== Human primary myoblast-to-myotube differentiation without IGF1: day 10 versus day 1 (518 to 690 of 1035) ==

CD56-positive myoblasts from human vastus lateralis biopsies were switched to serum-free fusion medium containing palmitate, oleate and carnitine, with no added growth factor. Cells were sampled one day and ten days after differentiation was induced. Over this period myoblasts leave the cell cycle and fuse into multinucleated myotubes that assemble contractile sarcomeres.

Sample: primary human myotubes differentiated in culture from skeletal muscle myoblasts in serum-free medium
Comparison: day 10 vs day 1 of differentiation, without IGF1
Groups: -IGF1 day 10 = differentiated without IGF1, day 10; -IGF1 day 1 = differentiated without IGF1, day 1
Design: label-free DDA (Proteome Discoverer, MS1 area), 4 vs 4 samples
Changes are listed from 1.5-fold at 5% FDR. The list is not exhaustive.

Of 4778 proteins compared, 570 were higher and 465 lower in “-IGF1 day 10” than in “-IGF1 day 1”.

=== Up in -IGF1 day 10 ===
RUVBL1 (RuvB-like 1); 2.4-fold, 4/4 agree
CD9 (CD9 antigen); 2.4-fold, 4/4 agree
NME3 (Nucleoside diphosphate kinase 3); 2.4-fold, 4/4 agree
NUCB1 (Nucleobindin-1); 2.4-fold, 4/4 agree
COL6A3 (Collagen alpha-3(VI) chain); 2.4-fold, 4/4 agree
SIAE (Sialate O-acetylesterase); 2.3-fold, 4/4 agree
DBN1 (Drebrin); 2.3-fold, 4/4 agree
THEM6 (Protein THEM6); 2.3-fold, 4/4 agree
PALM2AKAP2 (PALM2-AKAP2 fusion protein); 2.3-fold, 4/4 agree
CPSF3 (Cleavage and polyadenylation specificity factor subunit 3); 2.3-fold, 4/4 agree
MICAL1 ([F-actin]-monooxygenase MICAL1); 2.3-fold, 4/4 agree
PGPEP1 (Pyroglutamyl-peptidase 1); 2.3-fold, 4/4 agree
UBE2E2 (Ubiquitin-conjugating enzyme E2 E2); 2.3-fold, 3/3 agree
CYP51A1 (Lanosterol 14-alpha demethylase); 2.3-fold, 4/4 agree
ACSS2 (Acetyl-coenzyme A synthetase, cytoplasmic); 2.3-fold, 4/4 agree
SORT1 (Sortilin); 2.3-fold, 4/4 agree
FHL1 (Four and a half LIM domains protein 1); 2.3-fold, 4/4 agree
DIP2C (Disco-interacting protein 2 homolog C); 2.3-fold, 4/4 agree
RCSD1 (CapZ-interacting protein); 2.3-fold, 4/4 agree
SGCB (Beta-sarcoglycan); 2.3-fold, 4/4 agree
TMEM205 (Transmembrane protein 205); 2.3-fold, 4/4 agree
PTPN12 (Tyrosine-protein phosphatase non-receptor type 12); 2.3-fold, 4/4 agree
MORF4L2 (Mortality factor 4-like protein 2); 2.3-fold, 4/4 agree
ELAVL2 (ELAV-like protein 2); 2.3-fold, 4/4 agree
MYL1 (Myosin light chain 1/3, skeletal muscle isoform); 2.2-fold, 4/4 agree
KLC1 (Kinesin light chain 1); 2.2-fold, 4/4 agree
HSPB1 (Heat shock protein beta-1); 2.2-fold, 4/4 agree
RBBP4 (Histone-binding protein RBBP4); 2.2-fold, 4/4 agree
ZEB2 (Zinc finger E-box-binding homeobox 2); 2.2-fold, 4/4 agree
BAG5 (BAG family molecular chaperone regulator 5); 2.2-fold, 4/4 agree
SYNE3 (Nesprin-3); 2.2-fold, 4/4 agree
PPP3CB (Serine/threonine-protein phosphatase 2B catalytic subunit beta isoform); 2.2-fold, 4/4 agree
PSMA2 (Proteasome subunit alpha type-2); 2.2-fold, 4/4 agree
ALDH1L2 (Mitochondrial 10-formyltetrahydrofolate dehydrogenase); 2.2-fold, 4/4 agree
TRIM54 (Tripartite motif-containing protein 54); 2.2-fold, 4/4 agree
SPTBN2 (Spectrin beta chain, non-erythrocytic 2); 2.2-fold, 4/4 agree
ANKRD1 (Ankyrin repeat domain-containing protein 1); 2.2-fold, 4/4 agree
DES (Desmin); 2.2-fold, 4/4 agree
NUDT12 (NAD-capped RNA hydrolase NUDT12); 2.2-fold, 4/4 agree
PHLDB1 (Pleckstrin homology-like domain family B member 1); 2.2-fold, 4/4 agree
CAMK2D (Calcium/calmodulin-dependent protein kinase type II subunit delta); 2.2-fold, 4/4 agree
PSPH (Phosphoserine phosphatase); 2.1-fold, 4/4 agree
CACNA2D1 (Voltage-dependent calcium channel subunit alpha-2/delta-1); 2.1-fold, 4/4 agree
OPTN (Optineurin); 2.1-fold, 4/4 agree
COL2A1 (Collagen alpha-1(II) chain); 2.1-fold, 4/4 agree
H1-0 (Histone H1.0); 2.1-fold, 4/4 agree
TUBB6 (Tubulin beta-6 chain); 2.1-fold, 4/4 agree
CASP3 (Caspase-3); 2.1-fold, 4/4 agree
DCAF6 (DDB1- and CUL4-associated factor 6); 2.1-fold, 4/4 agree
TMEM120A (Transmembrane protein 120A); 2.1-fold, 4/4 agree
SAMD4A (Protein Smaug homolog 1); 2.1-fold, 4/4 agree
NME7 (Nucleoside diphosphate kinase homolog 7); 2.1-fold, 4/4 agree
CPQ (Carboxypeptidase Q); 2.1-fold, 4/4 agree
HNMT (Histamine N-methyltransferase); 2.1-fold, 4/4 agree
FBXO30 (F-box only protein 30); 2.1-fold, 4/4 agree
CYBRD1 (Plasma membrane ascorbate-dependent reductase CYBRD1); 2.1-fold, 4/4 agree
MYO18A (Unconventional myosin-XVIIIa); 2.1-fold, 4/4 agree
VWA5A (von Willebrand factor A domain-containing protein 5A); 2.1-fold, 4/4 agree
MTMR6 (Phosphatidylinositol-3,5-bisphosphate 3-phosphatase MTMR6); 2.1-fold, 4/4 agree
MYBPC1 (Myosin-binding protein C, slow-type); 2.1-fold, 4/4 agree
GPD1L (Glycerol-3-phosphate dehydrogenase 1-like protein); 2.1-fold, 4/4 agree
STAT5B (Signal transducer and activator of transcription 5B); 2.1-fold, 4/4 agree
KIF5B (Kinesin-1 heavy chain); 2-fold, 4/4 agree
MAP1A (Microtubule-associated protein 1A); 2-fold, 4/4 agree
FNBP1 (Formin-binding protein 1); 2-fold, 4/4 agree
SERINC1 (Serine incorporator 1); 2-fold, 4/4 agree
COL1A2 (Collagen alpha-2(I) chain); 2-fold, 4/4 agree
TIMM13 (Mitochondrial import inner membrane translocase subunit Tim13); 2-fold, 4/4 agree
CYB5R1 (NADH-cytochrome b5 reductase 1); 2-fold, 4/4 agree
GSN (Gelsolin); 2-fold, 4/4 agree
CHP1 (Calcineurin B homologous protein 1); 2-fold, 4/4 agree
ANK2 (Ankyrin-2); 2-fold, 4/4 agree
SPARC (SPARC); 2-fold, 4/4 agree
ENDOD1 (Endonuclease domain-containing 1 protein); 2-fold, 4/4 agree
HADHB (Trifunctional enzyme subunit beta, mitochondrial); 2-fold, 4/4 agree
EML2 (Echinoderm microtubule-associated protein-like 2); 2-fold, 4/4 agree
MIEN1 (Migration and invasion enhancer 1); 2-fold, 4/4 agree
SMN1 (Survival motor neuron protein); 2-fold, 4/4 agree
TEX2 (Testis-expressed protein 2); 2-fold, 4/4 agree
ASNS (Asparagine synthetase [glutamine-hydrolyzing]); 2-fold, 4/4 agree
CLCN7 (H(+)/Cl(-) exchange transporter 7); 2-fold, 4/4 agree
UBE2Z (Ubiquitin-conjugating enzyme E2 Z); 2-fold, 4/4 agree
SUN1 (SUN domain-containing protein 1); 2-fold, 4/4 agree
ACAD9 (Complex I assembly factor ACAD9, mitochondrial); 2-fold, 4/4 agree
TNNT1 (Troponin T, slow skeletal muscle); 1.9-fold, 4/4 agree
OGT (UDP-N-acetylglucosamine--peptide N-acetylglucosaminyltransferase 110 kDa subunit); 1.9-fold, 4/4 agree
OTUD4 (OTU domain-containing protein 4); 1.9-fold, 4/4 agree

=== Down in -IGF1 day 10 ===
SEMA7A (Semaphorin-7A); 1.9-fold, 4/4 agree
PADI2 (Protein-arginine deiminase type-2); 1.9-fold, 4/4 agree
BSG (Basigin); 1.9-fold, 4/4 agree
TBRG4 (FAST kinase domain-containing protein 4); 1.9-fold, 4/4 agree
RHOC (Rho-related GTP-binding protein RhoC); 1.9-fold, 4/4 agree
STAG2 (Cohesin subunit SA-2); 1.9-fold, 4/4 agree
MCM2 (DNA replication licensing factor MCM2); 1.8-fold, 4/4 agree
ADPGK (ADP-dependent glucokinase); 1.8-fold, 4/4 agree
UGDH (UDP-glucose 6-dehydrogenase); 1.8-fold, 4/4 agree
SUOX (Sulfite oxidase, mitochondrial); 1.8-fold, 4/4 agree
HLA-C (HLA class I histocompatibility antigen, C alpha chain); 1.8-fold, 4/4 agree
COQ8A (Atypical kinase COQ8A, mitochondrial); 1.8-fold, 4/4 agree
UNC119B (Protein unc-119 homolog B); 1.8-fold, 4/4 agree
UBE2L6 (Ubiquitin/ISG15-conjugating enzyme E2 L6); 1.8-fold, 4/4 agree
UAP1 (UDP-N-acetylhexosamine pyrophosphorylase); 1.8-fold, 4/4 agree
ANTXR1 (Anthrax toxin receptor 1); 1.8-fold, 4/4 agree
DDX39A (ATP-dependent RNA helicase DDX39A); 1.8-fold, 4/4 agree
RFT1 (Man(5)GlcNAc(2)-PP-dolichol translocation protein RFT1); 1.8-fold, 4/4 agree
BNIP3L (BCL2/adenovirus E1B 19 kDa protein-interacting protein 3-like); 1.8-fold, 4/4 agree
MSH6 (DNA mismatch repair protein Msh6); 1.8-fold, 4/4 agree
PRKD1 (Serine/threonine-protein kinase D1); 1.8-fold, 4/4 agree
SRP9 (Signal recognition particle 9 kDa protein); 1.8-fold, 4/4 agree
ADARB1 (Double-stranded RNA-specific editase 1); 1.8-fold, 4/4 agree
TBC1D23 (TBC1 domain family member 23); 1.8-fold, 4/4 agree
FBXO7 (F-box only protein 7); 1.8-fold, 4/4 agree
YY1 (Transcriptional repressor protein YY1); 1.8-fold, 4/4 agree
MBNL2 (Muscleblind-like protein 2); 1.8-fold, 4/4 agree
ARL6IP1 (ADP-ribosylation factor-like protein 6-interacting protein 1); 1.8-fold, 4/4 agree
JUN (Transcription factor Jun); 1.8-fold, 4/4 agree
RETSAT (All-trans-retinol 13,14-reductase); 1.8-fold, 4/4 agree
RFTN1 (Raftlin); 1.8-fold, 4/4 agree
NDUFS8 (NADH dehydrogenase [ubiquinone] iron-sulfur protein 8, mitochondrial); 1.8-fold, 4/4 agree
LRRFIP2 (Leucine-rich repeat flightless-interacting protein 2); 1.8-fold, 4/4 agree
NFYC (Nuclear transcription factor Y subunit gamma); 1.8-fold, 4/4 agree
RFC2 (Replication factor C subunit 2); 1.8-fold, 4/4 agree
CRABP2 (Cellular retinoic acid-binding protein 2); 1.8-fold, 4/4 agree
SPIN1 (Spindlin-1); 1.8-fold, 4/4 agree
HMGN1 (Non-histone chromosomal protein HMG-14); 1.8-fold, 4/4 agree
PLOD1 (Procollagen-lysine,2-oxoglutarate 5-dioxygenase 1); 1.8-fold, 4/4 agree
ABR (Active breakpoint cluster region-related protein); 1.8-fold, 4/4 agree
PAK1 (Serine/threonine-protein kinase PAK 1); 1.8-fold, 4/4 agree
PNKP (Bifunctional polynucleotide phosphatase/kinase); 1.8-fold, 4/4 agree
WDR45B (WD repeat domain phosphoinositide-interacting protein 3); 1.8-fold, 4/4 agree
HLA-B (HLA class I histocompatibility antigen, B alpha chain); 1.8-fold, 4/4 agree
ANKRD13A (Ankyrin repeat domain-containing protein 13A); 1.8-fold, 4/4 agree
STING1 (Stimulator of interferon genes protein); 1.8-fold, 4/4 agree
ZFP36L1 (mRNA decay activator protein ZFP36L1); 1.8-fold, 4/4 agree
CD44 (CD44 antigen); 1.8-fold, 4/4 agree
ITGB3 (Integrin beta-3); 1.8-fold, 4/4 agree
CSRP1 (Cysteine and glycine-rich protein 1); 1.7-fold, 4/4 agree
NDRG3 (Protein NDRG3); 1.7-fold, 4/4 agree
IKBIP (Inhibitor of nuclear factor kappa-B kinase-interacting protein); 1.7-fold, 4/4 agree
TMEM214 (Transmembrane protein 214); 1.7-fold, 4/4 agree
PLD3 (5'-3' exonuclease PLD3); 1.7-fold, 4/4 agree
CSPG4 (Chondroitin sulfate proteoglycan 4); 1.7-fold, 4/4 agree
HERC4 (Probable E3 ubiquitin-protein ligase HERC4); 1.7-fold, 4/4 agree
CORO1C (Coronin-1C); 1.7-fold, 4/4 agree
MCAM (Cell surface glycoprotein MUC18); 1.7-fold, 4/4 agree
CTSC (Dipeptidyl peptidase 1); 1.7-fold, 4/4 agree
ERBIN (Erbin); 1.7-fold, 4/4 agree
DECR2 (Peroxisomal 2,4-dienoyl-CoA reductase [(3E)-enoyl-CoA-producing]); 1.7-fold, 4/4 agree
FADD (FAS-associated death domain protein); 1.7-fold, 4/4 agree
LIMA1 (LIM domain and actin-binding protein 1); 1.7-fold, 4/4 agree
YWHAQ (14-3-3 protein theta); 1.7-fold, 4/4 agree
PPOX (Protoporphyrinogen oxidase); 1.7-fold, 4/4 agree
TMA16 (Translation machinery-associated protein 16); 1.7-fold, 4/4 agree
ALDH2 (Aldehyde dehydrogenase, mitochondrial); 1.7-fold, 4/4 agree
SMG9 (Nonsense-mediated mRNA decay factor SMG9); 1.7-fold, 4/4 agree
SOAT1 (Sterol O-acyltransferase 1); 1.7-fold, 4/4 agree
MYDGF (Myeloid-derived growth factor); 1.7-fold, 4/4 agree
FTO (Alpha-ketoglutarate-dependent dioxygenase FTO); 1.7-fold, 4/4 agree
SMAD4 (Mothers against decapentaplegic homolog 4); 1.7-fold, 4/4 agree
TAP2 (Antigen peptide transporter 2); 1.7-fold, 4/4 agree
ELP3 (Elongator complex protein 3); 1.7-fold, 4/4 agree
TNFAIP2 (Tumor necrosis factor alpha-induced protein 2); 1.7-fold, 4/4 agree
RBBP7 (Histone-binding protein RBBP7); 1.7-fold, 4/4 agree
GTF2A2 (Transcription initiation factor IIA subunit 2); 1.7-fold, 4/4 agree
DNAJC1 (DnaJ homolog subfamily C member 1); 1.7-fold, 4/4 agree
PCDHGC3 (Protocadherin gamma-C3); 1.7-fold, 4/4 agree
MPZL1 (Myelin protein zero-like protein 1); 1.7-fold, 4/4 agree
CPD (Carboxypeptidase D); 1.7-fold, 4/4 agree
CAP1 (Adenylyl cyclase-associated protein 1); 1.7-fold, 4/4 agree
GPD2 (Glycerol-3-phosphate dehydrogenase, mitochondrial); 1.7-fold, 4/4 agree
PCBP3 (Poly(rC)-binding protein 3); 1.7-fold, 4/4 agree
MXRA8 (Matrix remodeling-associated protein 8); 1.7-fold, 4/4 agree
PFN2 (Profilin-2); 1.7-fold, 4/4 agree